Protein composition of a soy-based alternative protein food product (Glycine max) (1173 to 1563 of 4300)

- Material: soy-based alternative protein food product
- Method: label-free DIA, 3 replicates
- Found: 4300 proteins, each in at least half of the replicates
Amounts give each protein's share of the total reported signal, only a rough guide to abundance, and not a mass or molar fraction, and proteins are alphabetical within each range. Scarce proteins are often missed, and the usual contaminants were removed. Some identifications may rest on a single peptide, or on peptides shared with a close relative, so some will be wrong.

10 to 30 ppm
6-phosphogluconate dehydrogenase, decarboxylating (A0A0R0EHQ4); Alpha-mannosidase (A0A0R0EK76); 40S ribosomal protein S24 (A0A0R0EPQ6); RRM domain-containing protein (A0A0R0F220); ATP-dependent Clp protease proteolytic subunit (A0A0R0FC89); glucan endo-1,3-beta-D-glucosidase (A0A0R0FEM3); Peptidase A1 domain-containing protein (A0A0R0FFL6); Cullin family profile domain-containing protein (A0A0R0G189); Bifunctional inhibitor/plant lipid transfer protein/seed storage helical domain-containing protein (A0A0R0G7L1); UspA domain-containing protein (A0A0R0GX77); MLO-like protein (A0A0R0GXL3); U2A'/phosphoprotein 32 family A C-terminal domain-containing protein (A0A0R0HSC1); Malate dehydrogenase (A0A0R0HW29); valine--tRNA ligase (A0A0R0I5G1); UDP-arabinopyranose mutase 5 (A0A0R0ID86); RRM domain-containing protein (A0A0R0IF05).
Protein FATTY ACID EXPORT 3, chloroplastic (A0A0R0IKV3); Clp R domain-containing protein (A0A0R0IV62); Ubiquitin carboxyl-terminal hydrolase (A0A0R0IY29); (S)-ureidoglycine aminohydrolase (A0A0R0JY56); Coatomer subunit alpha (A0A0R0KK47); Eukaryotic translation initiation factor 3 subunit H (A0A0R0KUQ0); Endosulphine (A0A0R0KUS9); CBM20 domain-containing protein (A0A0R0L9H1); Prefoldin subunit 1 (A0A0R4J5B2); RING-type E3 ubiquitin transferase (A0A6J0SFB6); Acyl-coenzyme A oxidase (ACX1;2); aldehyde dehydrogenase (NAD(+)) (ALDH7B2); ATP synthase subunit beta, chloroplastic (atpB); Peroxisomal short-chain dehydrogenase/reductase family protein (B0M195); 30S ribosomal protein S9, chloroplastic (C6SXF0); Ribosomal protein/NADH dehydrogenase domain-containing protein (C6SYI2).
Pollen Ole e 1 allergen and extensin family protein (C6SZI5); Glutathione peroxidase (C6T020); Macrophage migration inhibitory factor homolog (C6T069); SHSP domain-containing protein (C6T2F2); Nucleoside diphosphate kinase (C6T4F9); 50S ribosomal protein L23, chloroplastic (C6T5B2); PABS domain-containing protein (C6T8I7); ATP synthase subunit gamma (C6T8L7); FAD/NAD(P)-binding domain-containing protein (C6T8Y2); protein-synthesizing GTPase (C6TAN4); Heat shock factor binding protein (C6TFS4); Longin domain-containing protein (C6TGR3); Catalase-1/2 (CAT1); Chalcone--flavanone isomerase 1B-2 (CHI1B2/CHI1B1); NADP-dependent oxidoreductase domain-containing protein (CHR2); Cytochrome c oxidase subunit 2, mitochondrial (COX2).
Peptidyl-prolyl cis-trans isomerase (CYP24); Allene oxide synthase, chloroplastic-like (CYP74A1); 4-hydroxy-tetrahydrodipicolinate synthase (DHPS1); Pyruvate dehydrogenase E1 component subunit beta (E5RPJ6); 14-3-3 domain-containing protein (GF14B); Metallo-beta-lactamase domain-containing protein (GLYII-6); Metallo-beta-lactamase domain-containing protein (GLYII-8); Xaa-Pro aminopeptidase P (GLYMA_01G177700); 50S ribosomal protein L11, chloroplastic (GLYMA_01G201000); Ubiquitin carboxyl-terminal hydrolase (GLYMA_01G206200); Metal-dependent protein hydrolase (GLYMA_03G068700); Uncharacterized protein (GLYMA_03G110200); Carboxypeptidase (GLYMA_03G125200); Uncharacterized protein (GLYMA_04G078500); Ribosomal protein L6 alpha-beta domain-containing protein (GLYMA_04G226500); Importin N-terminal domain-containing protein (GLYMA_04G233700).
Uncharacterized protein (GLYMA_05G113700); Proteasome subunit beta (GLYMA_06G078500); Alginate lyase 2 domain-containing protein (GLYMA_06G149100); Glutamate--cysteine ligase (GLYMA_08G014300); Prefoldin subunit 6 (GLYMA_08G046600); NAD(P)H dehydrogenase (quinone) (GLYMA_08G061200); Ribosomal L28e/Mak16 domain-containing protein (GLYMA_08G196500); Uncharacterized protein (GLYMA_09G032900); 40S ribosomal protein S29 (GLYMA_10G258500); 50S ribosomal protein L9, chloroplastic (GLYMA_11G192500); Purple acid phosphatase (GLYMA_12G221100); Adenosine kinase (GLYMA_13G144800); Glycosyltransferase (GLYMA_14G043600); Transmembrane protein (GLYMA_14G101900); Aldo-keto reductase 1 (GLYMA_16G082100); ADP-ribosylation factor 1 (GLYMA_17G066400).
phenylalanine--tRNA ligase (GLYMA_17G083700); MI domain-containing protein (GLYMA_17G126700); Uncharacterized protein (GLYMA_17G223300); Succinate dehydrogenase subunit 5, mitochondrial (GLYMA_17G243600); phosphoribosylformylglycinamidine synthase (GLYMA_18G036300); Carboxypeptidase (GLYMA_20G015400); Glutaminyl-tRNA synthetase (GLYMA_20G117100); Hsp22.3 (Gmhsp22.3); Soyasaponin III rhamnosyltransferase (GmSGT3); Glutathione reductase (GR); glutathione transferase (GSTF13); glutathione transferase (GSTF7); glutathione transferase (GSTU59); glutathione transferase (GSTZ3); Histone deacetylase HDT1 (HDT1); C2H2-type domain-containing protein (HDT4).
Band 7 domain-containing protein (HIR1); Harpin binding protein 1 (HrBP1); SHSP domain-containing protein (HSP6834-A); ATP citrate synthase (I1J574); DM2 domain-containing protein (I1J881); HVA22-like protein (I1JAJ4); Isopropylmalate dehydrogenase-like domain-containing protein (I1JCB1); UBC core domain-containing protein (I1JGK4); Cytochrome c oxidase subunit (I1JGV5); Small nuclear ribonucleoprotein-associated protein (I1JJ67); FAS1 domain-containing protein (I1JQB4); ATP citrate synthase (I1JR22); Eukaryotic translation initiation factor 4C (I1JRW5); 60S ribosomal protein L39 (I1JU90); Glucose-6-phosphate isomerase (I1JV38); UDP-arabinopyranose mutase (I1JWM3).
RRM domain-containing protein (I1JXD6); L-ascorbate peroxidase (I1JZ45); UDP-N-acetylglucosamine pyrophosphorylase (I1K361); VHS domain-containing protein (I1KAG7); Ubiquitin-like domain-containing protein (I1L0E5); 3,4-dihydroxy-2-butanone kinase (I1L409); Ancestral coatomer element 1 Sec16/Sec31 domain-containing protein (I1L5K0); Ribosomal protein (I1L5L1); HP domain-containing protein (I1LAA7); Importin N-terminal domain-containing protein (I1LF63); ABC transporter E family member 2 (I1LIG5); Enoyl-[acyl-carrier-protein] reductase [NADH], chloroplastic (I1LPJ8); Proton pump-interactor 1 (I1M375); threonine synthase (I1M592); Cysteine synthase (I1MJD2); Histidine kinase/HSP90-like ATPase domain-containing protein (I1MY38).
Ribulose-phosphate 3-epimerase (I1N7P3); Peptidyl-prolyl cis-trans isomerase (I1NJE8); Isocitrate dehydrogenase [NADP] (IDH1); Glycosyltransferase (IF7GT5); Inosine-5'-monophosphate dehydrogenase (IMPDH1); Coatomer subunit beta' (K7M8Y1); Leghemoglobin 5 (LB5); Starch synthase, chloroplastic/amyloplastic (LOC100037476); Thaumatin-like protein (LOC100301882); Embryo-specific protein ATS3B (LOC100305495); Small nuclear ribonucleoprotein G (LOC100305530); DNA/RNA-binding protein Alba-like domain-containing protein (LOC100305539); PITH domain-containing protein (LOC100305543); NADH dehydrogenase [ubiquinone] 1 beta subcomplex subunit 9 (LOC100305723); 60S ribosomal protein L34 (LOC100305798); Glycine cleavage system H protein (LOC100305815).
Glutaredoxin domain-containing protein (LOC100305955); ATP synthase subunit epsilon, mitochondrial (LOC100306025); Mitochondrial ATP synthase subunit G protein (LOC100306205); PAM2 domain-containing protein (LOC100306232); inorganic diphosphatase (LOC100306258); Uncharacterized protein (LOC100306259); Thioredoxin domain-containing protein (LOC100306506); WD_REPEATS_REGION domain-containing protein (LOC100306508); Ubiquitin thioesterase OTU (LOC100499809); OB domain-containing protein (LOC100499859); Ribosomal protein S10 domain-containing protein (LOC100499912); SCP2 domain-containing protein (LOC100500301); Reactive Intermediate Deaminase A, chloroplastic (LOC100500302); PRA1 family protein (LOC100526887); CBS domain-containing protein (LOC100527191); Stress-related protein (LOC100527222).
Ribosomal protein L18e/L15P domain-containing protein (LOC100527293); 40S ribosomal protein S8 (LOC100527325); UspA domain-containing protein (LOC100527357); Proteasome subunit alpha type (LOC100527499); UPF0587 protein C1orf123 homolog (LOC100527737); Succinate--CoA ligase (LOC100527938); Eukaryotic translation initiation factor 3 subunit J (LOC100775181); Glutamate--cysteine ligase (LOC100775188); Serpin domain-containing protein (LOC100775287); Cysteine synthase (LOC100775420); RuBisCO large subunit-binding protein subunit alpha (LOC100775463); Fumarylacetoacetase-like C-terminal domain-containing protein (LOC100775700); AAA+ ATPase domain-containing protein (LOC100776268); Aminotransferase class I/classII domain-containing protein (LOC100776446); NADH dehydrogenase [ubiquinone] iron-sulfur protein 1, mitochondrial (LOC100776683); Acetyl-CoA C-acetyltransferase (LOC100776777).
leucine--tRNA ligase (LOC100777060); Alpha/beta hydrolase fold-3 domain-containing protein (LOC100777262); 3-hydroxyacyl-CoA dehydrogenase (LOC100777319); NADH dehydrogenase [ubiquinone] flavoprotein 1, mitochondrial (LOC100777389); Phosphoribulokinase (LOC100777515); Thaumatin-like protein (LOC100777800); Gfo/Idh/MocA-like oxidoreductase N-terminal domain-containing protein (LOC100778071); OBG-type G domain-containing protein (LOC100778178); Acetyltransferase component of pyruvate dehydrogenase complex (LOC100778218); Saposin B-type domain-containing protein (LOC100778421); Arginase (LOC100778423); Aconitate hydratase (LOC100778506); J domain-containing protein (LOC100778672); Nicalin (LOC100779713); tRNA-binding domain-containing protein (LOC100779769); MGS-like domain-containing protein (LOC100780260).
Uncharacterized protein (LOC100780375); E1 ubiquitin-activating enzyme (LOC100780392); TBCC domain-containing protein 1 (LOC100780410); Uncharacterized protein (LOC100781066); peptidylprolyl isomerase (LOC100781128); Uncharacterized protein (LOC100781189); Pyruvate dehydrogenase E1 component subunit alpha (LOC100781250); Aspartyl aminopeptidase (LOC100781379); Uncharacterized protein (LOC100781444); NAD-dependent epimerase/dehydratase domain-containing protein (LOC100781477); FAD-binding PCMH-type domain-containing protein (LOC100781659); Succinate--CoA ligase (LOC100782001); Uncharacterized protein (LOC100782087); Acetyltransf_11 domain-containing protein (LOC100782403); V-type proton ATPase subunit a (LOC100783125); FAD dependent oxidoreductase domain-containing protein (LOC100783972).
UBX domain-containing protein (LOC100784059); Malic enzyme (LOC100784112); Prefoldin subunit 5 (LOC100784222); Peptidase S9 prolyl oligopeptidase catalytic domain-containing protein (LOC100784480); NAD-dependent epimerase/dehydratase domain-containing protein (LOC100784817); Sigma 54 modulation/S30EA ribosomal protein C-terminal domain-containing protein (LOC100784915); Nitronate monooxygenase domain-containing protein (LOC100785537); Peptidase A1 domain-containing protein (LOC100785602); UspA domain-containing protein (LOC100785706); Tropinone reductase I (LOC100786456); Fructose-bisphosphate aldolase (LOC100786504); NmrA-like domain-containing protein (LOC100786578); Diaminopimelate decarboxylase (LOC100786832); SHSP domain-containing protein (LOC100787482); aspartate--tRNA ligase (LOC100788164); threonine synthase (LOC100788585).
Uncharacterized protein (LOC100788744); Cytochrome b5 heme-binding domain-containing protein (LOC100788825); Uncharacterized protein (LOC100789208); Glucose-1-phosphate adenylyltransferase (LOC100789920); Glycosyltransferase (LOC100790358); PABS domain-containing protein (LOC100790506); Protein transport protein Sec24-like (LOC100791083); Stress-response A/B barrel domain-containing protein (LOC100791148); glutamate--tRNA ligase (LOC100791298); Cysteine proteinase (LOC100791503); 50S ribosomal protein L10, chloroplastic (LOC100791748); isoleucine--tRNA ligase (LOC100791830); Prohibitin (LOC100791896); amidophosphoribosyltransferase (LOC100791919); UDP-glucose 4-epimerase (LOC100792137); phenylalanine--tRNA ligase (LOC100792325).
methenyltetrahydrofolate cyclohydrolase (LOC100792682); Complex III subunit 9 (LOC100792906); Adenylyl cyclase-associated protein (LOC100793194); GDP-L-fucose synthase (LOC100793356); NAP1-related protein 2 (LOC100793432); Eukaryotic translation initiation factor 3 subunit I (LOC100793485); 60S ribosomal protein L27 (LOC100793982); Probable 6-phosphogluconolactonase (LOC100794078); Peptidase M20 dimerisation domain-containing protein (LOC100794121); Cysteine synthase (LOC100794958); Transmembrane protein 214-A (LOC100795409); NmrA-like domain-containing protein (LOC100796585); S-formylglutathione hydrolase (LOC100796669); Heat shock 70 kDa protein, mitochondrial (LOC100796791); folate gamma-glutamyl hydrolase (LOC100796947); Phosphotransferase (LOC100796995).
Peptidase A1 domain-containing protein (LOC100797018); PLAT domain-containing protein (LOC100797102); S5 DRBM domain-containing protein (LOC100797105); Cytosol aminopeptidase domain-containing protein (LOC100797187); TauD/TfdA-like domain-containing protein (LOC100797326); Coatomer subunit beta' (LOC100797508); Eukaryotic translation initiation factor 3 subunit E (LOC100797748); CCT-beta (LOC100797805); Cysteine proteinase inhibitor (LOC100797842); Fructose-bisphosphate aldolase (LOC100798677); Malic enzyme (LOC100799344); 60S ribosomal protein L27 (LOC100799485); Uncharacterized protein (LOC100799569); Metalloenzyme domain-containing protein (LOC100800946); Ribosomal protein L6 alpha-beta domain-containing protein (LOC100801236); 2Fe-2S ferredoxin-type domain-containing protein (LOC100801962).
NTF2 domain-containing protein (LOC100802075); Senescence domain-containing protein (LOC100802385); Uncharacterized protein (LOC100802570); Pyruvate phosphate dikinase AMP/ATP-binding domain-containing protein (LOC100802675); Ribonuclease (LOC100802766); Eukaryotic translation initiation factor 3 subunit D (LOC100802805); Aldose 1-epimerase (LOC100803092); NAD-dependent epimerase/dehydratase domain-containing protein (LOC100803241); Xaa-Pro aminopeptidase P (LOC100803268); Sigma 54 modulation/S30EA ribosomal protein C-terminal domain-containing protein (LOC100803327); Ribosomal protein S10 domain-containing protein (LOC100803623); 6-phosphogluconate dehydrogenase, decarboxylating (LOC100803740); Plastid lipid-associated protein/fibrillin conserved domain-containing protein (LOC100803742); AB hydrolase-1 domain-containing protein (LOC100803974); 4-coumarate--CoA ligase (LOC100804044); 40S ribosomal protein S6 (LOC100804076).
Late embryogenesis abundant protein LEA-2 subgroup domain-containing protein (LOC100804161); LysM domain-containing protein (LOC100804190); Amine oxidase (LOC100804651); Enoyl reductase (ER) domain-containing protein (LOC100804892); WPP domain-containing protein (LOC100804911); Lysosomal Pro-X carboxypeptidase (LOC100804985); Band 7 domain-containing protein (LOC100804986); Cyclic nucleotide-binding domain-containing protein (LOC100805018); SMP-30/Gluconolactonase/LRE-like region domain-containing protein (LOC100805536); Pathogenesis-related protein (LOC100805630); V-type proton ATPase subunit a (LOC100805813); Importin N-terminal domain-containing protein (LOC100806017); non-reducing end alpha-L-arabinofuranosidase (LOC100806458); Acetyl-CoA C-acyltransferase (LOC100807194); NAC-A/B domain-containing protein (LOC100807402); GFO_IDH_MocA domain-containing protein (LOC100808473).
HP domain-containing protein (LOC100808499); Proteasome subunit alpha type (LOC100808731); 40S ribosomal protein S3a (LOC100808747); D-3-phosphoglycerate dehydrogenase (LOC100808771); Lumazine-binding domain-containing protein (LOC100809163); Thioredoxin domain-containing protein (LOC100809224); Cystatin domain-containing protein (LOC100809340); NADP-dependent oxidoreductase domain-containing protein (LOC100809400); Short-chain type dehydrogenase/reductase (LOC100809416); RRM domain-containing protein (LOC100809613); Peptidase A1 domain-containing protein (LOC100809706); methionine--tRNA ligase (LOC100809861); allantoinase (LOC100810258); PB1 domain-containing protein (LOC100810467); Malic enzyme (LOC100811081); 3-phosphoshikimate 1-carboxyvinyltransferase (LOC100811089).
NAD-dependent epimerase/dehydratase domain-containing protein (LOC100811095); RRM domain-containing protein (LOC100811197); glycerophosphodiester phosphodiesterase (LOC100811399); Aspartate aminotransferase (LOC100811514); MPN domain-containing protein (LOC100811623); Nucleoside diphosphate kinase (LOC100811753); TOG domain-containing protein (LOC100811808); Chaperonin CPN60-2, mitochondrial (LOC100811995); ACT domain-containing protein (LOC100812202); ATP-dependent Clp protease proteolytic subunit (LOC100812280); UBX domain-containing protein (LOC100812325); Nucleobase-ascorbate transporter 6 (LOC100812585); Fumarylacetoacetase (LOC100812790); glutamine--tRNA ligase (LOC100812875); SHSP domain-containing protein (LOC100812935); K Homology domain-containing protein (LOC100813135).
T-complex protein 1 subunit gamma (LOC100813370); Polyadenylate-binding protein (LOC100813735); Uncharacterized protein (LOC100813817); Protein transport protein SEC23 (LOC100813940); V-type proton ATPase subunit C (LOC100813963); Uncharacterized protein (LOC100813977); Peroxisomal and mitochondrial division factor 2 (LOC100814031); Aspartate/glutamate/uridylate kinase domain-containing protein (LOC100814183); Coatomer subunit beta (LOC100814417); DUF3700 domain-containing protein (LOC100814871); GTP-binding protein SAR1A (LOC100815670); Protein MEMO1 (LOC100815790); Ribosomal protein S7 domain-containing protein (LOC100815850); NADH-cytochrome b5 reductase (LOC100816447); WD_REPEATS_REGION domain-containing protein (LOC100816481); Signal recognition particle subunit SRP68 (LOC100816486).
CN hydrolase domain-containing protein (LOC100817195); Dolichyl-diphosphooligosaccharide--protein glycosyltransferase subunit 1 (LOC100817203); GOLD domain-containing protein (LOC100817357); E1 ubiquitin-activating enzyme (LOC100817492); Translocon Sec61/SecY plug domain-containing protein (LOC100817566); Inositol-1-monophosphatase (LOC100817591); 40S ribosomal protein S21 (LOC100817753); Glutamine synthetase (LOC100817922); 26S proteasome non-ATPase regulatory subunit 1 homolog (LOC100817941); UspA domain-containing protein (LOC100818031); Clathrin light chain (LOC100818117); Gamma carbonic anhydrase-like 2, mitochondrial (LOC100818678); 40S ribosomal protein S3a (LOC100818730); 50S ribosomal protein L5, chloroplastic (LOC100818896); Dihydroorotate dehydrogenase domain-containing protein (LOC100818990); CCT-theta (LOC100819739).
carbamoyl-phosphate synthase (glutamine-hydrolyzing) (LOC100819867); Uncharacterized protein (LOC100820359); Translocon-associated protein subunit alpha (LOC100820543); Enoyl reductase (ER) domain-containing protein (LOC100820630); Uncharacterized protein (LOC102665439); ATP-dependent RNA helicase (LOC110991261); SHSP domain-containing protein (LOC111605749); Ferric leghemoglobin reductase-2 (LOC547523); PdxS/SNZ N-terminal domain-containing protein (LOC732627); Glyceraldehyde-3-phosphate dehydrogenase (LOC732655); [acyl-carrier-protein] S-malonyltransferase (MT2); Cysteine synthase (OAS-TL7); Pyrroline-5-carboxylate reductase (P17817); Phosphomannomutase (PMM); Phosphoenolpyruvate carboxylase (PPC1); Nucleoside diphosphate kinase 1 (Q39839).
Small ribosomal subunit protein uS4c (rps4); Acyl-[acyl-carrier-protein] desaturase (SACPD-C); Acyl-[acyl-carrier-protein] desaturase (SAD2); Asparagine synthetase [glutamine-hydrolyzing] (sas3); Glycosyltransferase (SG-4); Peptidase A1 domain-containing protein (SOYAP2); UDP-sugar pyrophosphorylase 1 (USP1).